Title: RPS25 – Small ribosomal subunit protein eS25, Bos taurus

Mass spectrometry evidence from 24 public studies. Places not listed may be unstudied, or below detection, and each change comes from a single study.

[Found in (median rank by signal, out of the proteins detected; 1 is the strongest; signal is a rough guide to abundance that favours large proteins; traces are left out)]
- myoblasts [#190 of 4800 (1 study)]
- testis [#200 of 4400 (1 study)]
- peripheral blood lymphocytes [#190 of 1900 (1 study)]
- granulosa cells [#310 of 4100 (1 study)]
- cumulus cells [#300 of 2100 (1 study)]
- rumen wall [#160 of 560 (1 study)]
- MDBK cells (Bos taurus with Caprine alphaherpesvirus 1) [#380 of 3100 (1 study)]
- MDBK cells [#400 of 3100 (1 study)]
- anterior pituitary [#440 of 3800 (1 study)]
- blastocyst [#380 of 2200 (2 studies, 240 to 520)]
- submandibular gland [#550 of 3100 (1 study)]
- 8-12 cell embryo [#650 of 1600 (1 study)]
- kidney [#1200 of 5200 (1 study)]
- liver [#490 of 720 (1 study)]
- 4-6 cell embryo [#820 of 1600 (1 study)]
- embryo [#860 of 1700 (1 study)]
- rumen epithelium [#1200 of 3000 (1 study)]
- cerebral cortex [#830 of 1200 (1 study)]
- milk somatic cells [#950 of 1500 (1 study)]
- corpus luteum [#1100 of 1700 (1 study)]
- arcuate nucleus [#2700 of 4300 (1 study)]

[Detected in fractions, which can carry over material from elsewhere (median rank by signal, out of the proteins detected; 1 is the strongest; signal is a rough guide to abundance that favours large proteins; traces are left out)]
- uterine fluid, extracellular vesicles [#130 of 2100 (1 study)]
- lens cortex, insoluble fraction [#200 of 1200 (1 study)]
- blood serum, filter-retained particles [#250 of 1100 (1 study)]
- liver, membranes [#250 of 1000 (1 study)]
- rod outer segments, membranes [#830 of 2900 (1 study)]
- heart, mitochondria [#920 of 3500 (1 study)]

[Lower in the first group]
- estrous cycle day 8-12 vs day 5-7 — corpus luteum of German Fleckvieh dairy cows — 1.9x (n=8)
- conventional differentiation medium vs undifferentiated myoblasts in myoblast medium — primary bovine myoblast lines derived from skeletal muscle and expanded in culture — 2.1x (n=2)

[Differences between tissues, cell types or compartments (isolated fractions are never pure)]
- outer cortex region 1 vs outer cortex region 2 — insoluble fraction of lens cortex fiber cells from bovine lenses — 1.9x higher (n=4)